# I79_001079 (Zinc finger protein 830), Cricetulus griseus [G3GTU0]

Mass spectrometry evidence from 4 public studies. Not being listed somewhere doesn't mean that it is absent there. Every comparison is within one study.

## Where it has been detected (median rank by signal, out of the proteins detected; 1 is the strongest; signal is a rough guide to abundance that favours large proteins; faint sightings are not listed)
  CHO-K1GS cells — no. 1700 of 4700 (1 study)
  CHO-K1 cells — no. 1700 of 4400 (3 studies, 1400 to 2000)

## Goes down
  non-antibody-producing CHO-K1GS cells grown in shake-flask culture | stationary phase (168 h) vs exponential growth phase (96 h) | 1.6× (n=4)

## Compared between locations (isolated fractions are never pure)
  Cricetulus griseus CHO-K1 cells | small extracellular vesicles vs soluble host cell protein, late death phase | quantified only in HCP late death (n=2)